Title: Rps3a1 (40S ribosomal protein S3a) in Cricetulus griseus

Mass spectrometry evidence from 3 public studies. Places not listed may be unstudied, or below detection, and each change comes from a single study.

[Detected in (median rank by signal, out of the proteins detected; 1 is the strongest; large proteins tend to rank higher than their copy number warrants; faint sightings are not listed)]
- CHO cells [#30 of 1100 (1 study)]
- CHO-K1 cells [#28 of 820 (2 studies, 21 to 34)]

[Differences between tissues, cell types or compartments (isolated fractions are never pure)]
- small extracellular vesicles vs microvesicles, late death phase, in Cricetulus griseus CHO-K1 cells: 4.5x lower (n=2)